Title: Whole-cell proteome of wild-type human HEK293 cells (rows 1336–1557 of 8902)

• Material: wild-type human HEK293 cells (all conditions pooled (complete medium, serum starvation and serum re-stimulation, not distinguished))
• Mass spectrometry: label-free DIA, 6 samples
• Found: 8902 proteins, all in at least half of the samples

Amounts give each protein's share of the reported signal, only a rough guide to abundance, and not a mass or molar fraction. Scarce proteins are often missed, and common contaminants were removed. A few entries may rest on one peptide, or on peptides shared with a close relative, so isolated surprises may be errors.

Enhancer of mRNA-decapping protein 4 (EDC4) [Q6P2E9]: 130 ppm; Dihydropyrimidinase-related protein 2 (DPYSL2) [Q16555]: 130 ppm; Centrosomal protein of 290 kDa (CEP290) [O15078]: 130 ppm; Bromodomain adjacent to zinc finger domain protein 1A (BAZ1A) [Q9NRL2]: 130 ppm; Unconventional myosin-XVIIIa (MYO18A) [Q92614]: 130 ppm; BAG family molecular chaperone regulator 2 (BAG2) [O95816]: 130 ppm; GDP-fucose protein O-fucosyltransferase 2 (POFUT2) [Q9Y2G5]: 130 ppm; Ubiquitin thioesterase OTUB1 (OTUB1) [Q96FW1]: 130 ppm; Pleckstrin homology-like domain family B member 3 (PHLDB3) [Q6NSJ2]: 130 ppm; Protein CutA (CUTA) [O60888]: 130 ppm; Replication factor C subunit 5 (RFC5) [P40937]: 130 ppm; Cyclin-dependent kinase 2 (CDK2) [P24941]: 130 ppm; Protein phosphatase 1 regulatory subunit 12A (PPP1R12A) [O14974]: 130 ppm; Protein lin-7 homolog A (LIN7A) [O14910]: 130 ppm; Pumilio homolog 1 (PUM1) [Q14671]: 130 ppm; Serine/arginine repetitive matrix protein 1 (SRRM1) [Q8IYB3]: 130 ppm; Nucleolysin TIAR (TIAL1) [Q01085]: 130 ppm; Peptidyl-prolyl cis-trans isomerase E (PPIE) [Q9UNP9]: 130 ppm; Amyloid beta precursor like protein 2 (APLP2) [Q06481]: 130 ppm; Sec1 family domain-containing protein 1 (SCFD1) [Q8WVM8]: 130 ppm; Cell growth-regulating nucleolar protein (LYAR) [Q9NX58]: 130 ppm; Anaphase-promoting complex subunit 7 (ANAPC7) [Q9UJX3]: 130 ppm; CD109 antigen (CD109) [Q6YHK3]: 130 ppm; ATP-binding cassette sub-family F member 2 (ABCF2) [Q9UG63]: 130 ppm; A-kinase anchor protein 1, mitochondrial (AKAP1) [Q92667]: 130 ppm; Palmitoyl-protein thioesterase 1 (PPT1) [P50897]: 130 ppm; Neuroblast differentiation-associated protein AHNAK (AHNAK) [Q09666]: 130 ppm; Ubiquitin carboxyl-terminal hydrolase 7 (USP7) [Q93009]: 130 ppm; E3 ubiquitin-protein ligase RNF149 (RNF149) [Q8NC42]: 130 ppm.
PHD finger protein 3 (PHF3) [Q92576]: 130 ppm; Coiled-coil domain-containing protein 85B (CCDC85B) [Q15834]: 130 ppm; E3 ubiquitin-protein ligase AMFR (AMFR) [Q9UKV5]: 130 ppm; OCIA domain-containing protein 1 (OCIAD1) [Q9NX40]: 130 ppm; Acetyl-CoA carboxylase 1 (ACACA) [Q13085]: 130 ppm; E3 ubiquitin-protein ligase UBR4 (UBR4) [Q5T4S7]: 130 ppm; Superkiller complex protein 8 (SKIC8) [Q9GZS3]: 130 ppm; Bromodomain-containing protein 8 (BRD8) [Q9H0E9]: 130 ppm; Succinate--CoA ligase [ADP/GDP-forming] subunit alpha, mitochondrial (SUCLG1) [P53597]: 130 ppm; Arginine and glutamate-rich protein 1 (ARGLU1) [Q9NWB6]: 130 ppm; Bromodomain adjacent to zinc finger domain protein 2A (BAZ2A) [Q9UIF9]: 130 ppm; AP-1 complex subunit beta-1 (AP1B1) [Q10567]: 130 ppm; DnaJ homolog subfamily C member 7 (DNAJC7) [Q99615]: 130 ppm; Cation-independent mannose-6-phosphate receptor (IGF2R) [P11717]: 130 ppm; Cleavage and polyadenylation specificity factor subunit 2 (CPSF2) [Q9P2I0]: 130 ppm; Structural maintenance of chromosomes protein 2 (SMC2) [O95347]: 130 ppm; Structural maintenance of chromosomes protein 4 (SMC4) [Q9NTJ3]: 130 ppm; Activating signal cointegrator 1 complex subunit 3 (ASCC3) [Q8N3C0]: 130 ppm; Golgi-specific brefeldin A-resistance guanine nucleotide exchange factor 1 (GBF1) [Q92538]: 130 ppm; DnaJ homolog subfamily A member 3, mitochondrial (DNAJA3) [Q96EY1]: 130 ppm; Microtubule-associated protein 4 (MAP4) [P27816]: 130 ppm; Coagulation factor IX (F9) [P00740]: 130 ppm; Protein KRI1 homolog (KRI1) [Q8N9T8]: 130 ppm; Actin-related protein 2/3 complex subunit 2 (ARPC2) [O15144]: 130 ppm; NADH dehydrogenase [ubiquinone] 1 alpha subcomplex subunit 9, mitochondrial (NDUFA9) [Q16795]: 130 ppm; THO complex subunit 6 (THOC6) [Q86W42]: 130 ppm; Dynein light chain 1, cytoplasmic (DYNLL1) [P63167]: 130 ppm; Glutaredoxin-related protein 5, mitochondrial (GLRX5) [Q86SX6]: 130 ppm; Talin-1 (TLN1) [Q9Y490]: 130 ppm.
ATP synthase F(0) complex subunit a (MT-ATP6) [P00846]: 130 ppm; Glycerol-3-phosphate dehydrogenase, mitochondrial (GPD2) [P43304]: 130 ppm; Transmembrane emp24 domain-containing protein 9 (TMED9) [Q9BVK6]: 130 ppm; Desmoplakin (DSP) [P15924]: 130 ppm; Malectin (MLEC) [Q14165]: 130 ppm; Guanine nucleotide-binding protein subunit alpha-13 (GNA13) [Q14344]: 130 ppm; Mitochondrial carrier homolog 2 (MTCH2) [Q9Y6C9]: 130 ppm; Large subunit GTPase 1 homolog (LSG1) [Q9H089]: 130 ppm; Zinc finger CCCH-type antiviral protein 1 (ZC3HAV1) [Q7Z2W4]: 130 ppm; Neurogenic locus notch homolog protein 1 (NOTCH1) [P46531]: 130 ppm; Small ribosomal subunit protein mS27 (MRPS27) [Q92552]: 130 ppm; LIM domain and actin-binding protein 1 (LIMA1) [Q9UHB6]: 130 ppm; Small ribosomal subunit protein mS22 (MRPS22) [P82650]: 130 ppm; Complement C3 (C3) [P01024]: 130 ppm; DNA-directed RNA polymerase I subunit RPA2 (POLR1B) [Q9H9Y6]: 130 ppm; Zinc finger protein ubi-d4 (DPF2) [Q92785]: 130 ppm; Insulin-degrading enzyme (IDE) [P14735]: 130 ppm; Protein PRRC2A (PRRC2A) [P48634]: 130 ppm; Aspartate aminotransferase, mitochondrial (GOT2) [P00505]: 130 ppm; Diacylglycerol lipase-beta (DAGLB) [Q8NCG7]: 130 ppm; Syntaxin-12 (STX12) [Q86Y82]: 130 ppm; Zinc finger protein 444 (ZNF444) [Q8N0Y2]: 130 ppm; Alpha-centractin (ACTR1A) [P61163]: 130 ppm; WD repeat-containing protein 5 (WDR5) [P61964]: 130 ppm; RNA demethylase ALKBH5 (ALKBH5) [Q6P6C2]: 130 ppm; Pre-mRNA-splicing factor RBM22 (RBM22) [Q9NW64]: 130 ppm; Aspartate--tRNA ligase, mitochondrial (DARS2) [Q6PI48]: 130 ppm; Glutamyl-tRNA(Gln) amidotransferase subunit B, mitochondrial (GATB) [O75879]: 130 ppm; Dynein axonemal assembly factor 5 (DNAAF5) [Q86Y56]: 130 ppm.
Anion exchange protein 2 (SLC4A2) [P04920]: 130 ppm; V-type proton ATPase subunit E 1 (ATP6V1E1) [P36543]: 130 ppm; Cytochrome c oxidase subunit 7C, mitochondrial (COX7C) [P15954]: 120 ppm; 2-hydroxyacyl-CoA lyase 1 (HACL1) [Q9UJ83]: 120 ppm; Small ribosomal subunit protein mS29 (DAP3) [P51398]: 120 ppm; dCTP pyrophosphatase 1 (DCTPP1) [Q9H773]: 120 ppm; Histone acetyltransferase type B catalytic subunit (HAT1) [O14929]: 120 ppm; UDP-glucose:glycoprotein glucosyltransferase 1 (UGGT1) [Q9NYU2]: 120 ppm; Muscleblind-like protein 1 (MBNL1) [Q9NR56]: 120 ppm; Golgin subfamily A member 3 (GOLGA3) [Q08378]: 120 ppm; NADH dehydrogenase [ubiquinone] iron-sulfur protein 8, mitochondrial (NDUFS8) [O00217]: 120 ppm; Mitochondrial-processing peptidase subunit beta (PMPCB) [O75439]: 120 ppm; Ubiquitin-conjugating enzyme E2 E2 (UBE2E2) [Q96LR5]: 120 ppm; Replication factor C subunit 3 (RFC3) [P40938]: 120 ppm; Kinesin-like protein KIF2A (KIF2A) [O00139]: 120 ppm; Metaxin-2 (MTX2) [O75431]: 120 ppm; Signal peptidase complex subunit 2 (SPCS2) [Q15005]: 120 ppm; N-acetyltaurine hydrolase (PTER) [Q96BW5]: 120 ppm; Apolipoprotein L4 (APOL4) [Q9BPW4]: 120 ppm; Signal transducer and activator of transcription 1-alpha/beta (STAT1) [P42224]: 120 ppm; Galactokinase (GALK1) [P51570]: 120 ppm; Ribonucleoprotein PTB-binding 1 (RAVER1) [Q8IY67]: 120 ppm; Src substrate cortactin (CTTN) [Q14247]: 120 ppm; Heterochromatin protein 1-binding protein 3 (HP1BP3) [Q5SSJ5]: 120 ppm; Nucleosome-remodeling factor subunit BPTF (BPTF) [Q12830]: 120 ppm; DNA-directed RNA polymerase I subunit RPA43 (POLR1F) [Q3B726]: 120 ppm; Mitochondrial ribosome and complex I assembly factor AltMIEF1 (MIEF1) [L0R8F8]: 120 ppm; Synapse-associated protein 1 (SYAP1) [Q96A49]: 120 ppm; Prolyl endopeptidase (PREP) [P48147]: 120 ppm.
Guanine nucleotide-binding protein G(I)/G(S)/G(T) subunit beta-2 (GNB2) [P62879]: 120 ppm; S-adenosylhomocysteine hydrolase-like protein 1 (AHCYL1) [O43865]: 120 ppm; C-terminal-binding protein 1 (CTBP1) [Q13363]: 120 ppm; Tetratricopeptide repeat protein 1 (TTC1) [Q99614]: 120 ppm; Ras-related protein Rab-11B (RAB11B) [Q15907]: 120 ppm; Interferon-induced, double-stranded RNA-activated protein kinase (EIF2AK2) [P19525]: 120 ppm; Polyamine-transporting ATPase 13A3 (ATP13A3) [Q9H7F0]: 120 ppm; CGG triplet repeat-binding protein 1 (CGGBP1) [Q9UFW8]: 120 ppm; Transportin-2 (TNPO2) [O14787]: 120 ppm; Coatomer subunit gamma-1 (COPG1) [Q9Y678]: 120 ppm; POTE ankyrin domain family member F (POTEF) [A5A3E0]: 120 ppm; eIF5-mimic protein 1 (BZW2) [Q9Y6E2]: 120 ppm; Xaa-Pro dipeptidase (PEPD) [P12955]: 120 ppm; Integrin beta-1 (ITGB1) [P05556]: 120 ppm; E3 ubiquitin-protein ligase CHIP (STUB1) [Q9UNE7]: 120 ppm; Structural maintenance of chromosomes flexible hinge domain-containing protein 1 (SMCHD1) [A6NHR9]: 120 ppm; Peptidyl-prolyl cis-trans isomerase-like 4 (PPIL4) [Q8WUA2]: 120 ppm; Rac GTPase-activating protein 1 (RACGAP1) [Q9H0H5]: 120 ppm; Chronophin (PDXP) [Q96GD0]: 120 ppm; Cytoplasmic dynein 1 light intermediate chain 1 (DYNC1LI1) [Q9Y6G9]: 120 ppm; Ubiquitin-conjugating enzyme E2 L3 (UBE2L3) [P68036]: 120 ppm; Protein LLP homolog (LLPH) [Q9BRT6]: 120 ppm; WD repeat-containing protein 74 (WDR74) [Q6RFH5]: 120 ppm; Hydroxysteroid dehydrogenase-like protein 2 (HSDL2) [Q6YN16]: 120 ppm; NPC intracellular cholesterol transporter 1 (NPC1) [O15118]: 120 ppm; Insulin-like growth factor 2 mRNA-binding protein 2 (IGF2BP2) [Q9Y6M1]: 120 ppm; Monocarboxylate transporter 1 (SLC16A1) [P53985]: 120 ppm; Glutaminase kidney isoform, mitochondrial (GLS) [O94925]: 120 ppm; RNA-binding protein 26 (RBM26) [Q5T8P6]: 120 ppm.
Protein PRRC2C (PRRC2C) [Q9Y520]: 120 ppm; Cell adhesion molecule 1 (CADM1) [Q9BY67]: 120 ppm; Sodium/potassium-transporting ATPase subunit beta-1 (ATP1B1) [P05026]: 120 ppm; Developmentally-regulated GTP-binding protein 2 (DRG2) [P55039]: 120 ppm; CCAAT/enhancer-binding protein zeta (CEBPZ) [Q03701]: 120 ppm; General transcription factor 3C polypeptide 4 (GTF3C4) [Q9UKN8]: 120 ppm; CDGSH iron-sulfur domain-containing protein 2 (CISD2) [Q8N5K1]: 120 ppm; RNA-binding protein 42 (RBM42) [Q9BTD8]: 120 ppm; Glutathione S-transferase Mu 3 (GSTM3) [P21266]: 120 ppm; Signal peptidase complex subunit 3 (SPCS3) [P61009]: 120 ppm; CYFIP-related Rac1 interactor B (CYRIB) [Q9NUQ9]: 120 ppm; Rab-like protein 6 (RABL6) [Q3YEC7]: 120 ppm; DnaJ homolog subfamily B member 11 (DNAJB11) [Q9UBS4]: 120 ppm; Proliferation marker protein Ki-67 (MKI67) [P46013]: 120 ppm; Pericentrin (PCNT) [O95613]: 120 ppm; Polyadenylate-binding protein-interacting protein 1 (PAIP1) [Q9H074]: 120 ppm; Chromodomain-helicase-DNA-binding protein 7 (CHD7) [Q9P2D1]: 120 ppm; Sorcin (SRI) [P30626]: 120 ppm; tRNA methyltransferase 10 homolog C (TRMT10C) [Q7L0Y3]: 120 ppm; pre-mRNA 3' end processing protein WDR33 (WDR33) [Q9C0J8]: 120 ppm; Exosome complex component RRP4 (EXOSC2) [Q13868]: 120 ppm; c-Myc-binding protein (MYCBP) [Q99417]: 120 ppm; PHD finger protein 14 (PHF14) [O94880]: 120 ppm; Vinculin (VCL) [P18206]: 120 ppm; Succinate--CoA ligase [ADP-forming] subunit beta, mitochondrial (SUCLA2) [Q9P2R7]: 120 ppm; Ras-related protein Rab-35 (RAB35) [Q15286]: 120 ppm; Glucose-6-phosphate 1-dehydrogenase (G6PD) [P11413]: 120 ppm; Torsin-1A-interacting protein 1 (TOR1AIP1) [Q5JTV8]: 120 ppm; Isoleucine--tRNA ligase, mitochondrial (IARS2) [Q9NSE4]: 120 ppm.
Methylmalonyl-CoA mutase, mitochondrial (MMUT) [P22033]: 120 ppm; Thymidylate kinase (DTYMK) [P23919]: 120 ppm; Angiomotin (AMOT) [Q4VCS5]: 120 ppm; Alpha-catulin (CTNNAL1) [Q9UBT7]: 120 ppm; Ubiquilin-1 (UBQLN1) [Q9UMX0]: 120 ppm; Stromal cell-derived factor 2-like protein 1 (SDF2L1) [Q9HCN8]: 120 ppm; Protein PBDC1 (PBDC1) [Q9BVG4]: 120 ppm; 26S proteasome regulatory subunit 6B (PSMC4) [P43686]: 120 ppm; Endothelial differentiation-related factor 1 (EDF1) [O60869]: 120 ppm; Mitochondrial 2-oxoglutarate/malate carrier protein (SLC25A11) [Q02978]: 120 ppm; Superoxide dismutase [Mn], mitochondrial (SOD2) [P04179]: 120 ppm; Protein AATF (AATF) [Q9NY61]: 120 ppm; RNA-binding protein FXR1 (FXR1) [P51114]: 120 ppm; Aspartyl/asparaginyl beta-hydroxylase (ASPH) [Q12797]: 110 ppm; ATP-dependent RNA helicase DHX8 (DHX8) [Q14562]: 110 ppm; Guanine nucleotide-binding protein-like 3-like protein (GNL3L) [Q9NVN8]: 110 ppm; Flotillin-1 (FLOT1) [O75955]: 110 ppm; Septin-11 (SEPTIN11) [Q9NVA2]: 110 ppm; Acyl-protein thioesterase 1 (LYPLA1) [O75608]: 110 ppm; G-rich sequence factor 1 (GRSF1) [Q12849]: 110 ppm; Protein MIX23 (MIX23) [Q4VC31]: 110 ppm; Protein MAK16 homolog (MAK16) [Q9BXY0]: 110 ppm; Sodium-dependent phosphate transporter 1 (SLC20A1) [Q8WUM9]: 110 ppm; U3 small nucleolar ribonucleoprotein protein IMP4 (IMP4) [Q96G21]: 110 ppm; Serine/threonine-protein phosphatase 1 regulatory subunit 10 (PPP1R10) [Q96QC0]: 110 ppm; General transcription factor 3C polypeptide 1 (GTF3C1) [Q12789]: 110 ppm; Serine palmitoyltransferase 1 (SPTLC1) [O15269]: 110 ppm; Isocitrate dehydrogenase [NADP], mitochondrial (IDH2) [P48735]: 110 ppm; Prenylcysteine oxidase 1 (PCYOX1) [Q9UHG3]: 110 ppm.
Vam6/Vps39-like protein (VPS39) [Q96JC1]: 110 ppm; Large ribosomal subunit protein bL17m (MRPL17) [Q9NRX2]: 110 ppm; U3 small nucleolar ribonucleoprotein protein IMP3 (IMP3) [Q9NV31]: 110 ppm; Eukaryotic translation initiation factor 4 gamma 2 (EIF4G2) [P78344]: 110 ppm; Torsin-3A (TOR3A) [Q9H497]: 110 ppm; NADH dehydrogenase [ubiquinone] flavoprotein 2, mitochondrial (NDUFV2) [P19404]: 110 ppm; Clathrin interactor 1 (CLINT1) [Q14677]: 110 ppm; General transcription factor 3C polypeptide 2 (GTF3C2) [Q8WUA4]: 110 ppm; ATP synthase F(0) complex subunit e, mitochondrial (ATP5ME) [P56385]: 110 ppm; Heat shock 70 kDa protein 13 (HSPA13) [P48723]: 110 ppm; Immunity-related GTPase family Q protein (IRGQ) [Q8WZA9]: 110 ppm; Probable ATP-dependent RNA helicase DDX41 (DDX41) [Q9UJV9]: 110 ppm; Asparagine--tRNA ligase, cytoplasmic (NARS1) [O43776]: 110 ppm; Hyaluronan and proteoglycan link protein 2 (HAPLN2) [Q9GZV7]: 110 ppm; F-actin-uncapping protein LRRC16A (CARMIL1) [Q5VZK9]: 110 ppm; Prefoldin subunit 1 (PFDN1) [O60925]: 110 ppm; Grancalcin (GCA) [P28676]: 110 ppm; Creatine kinase S-type, mitochondrial (CKMT2) [P17540]: 110 ppm; DNA-directed RNA polymerase I subunit RPA34 (POLR1G) [O15446]: 110 ppm.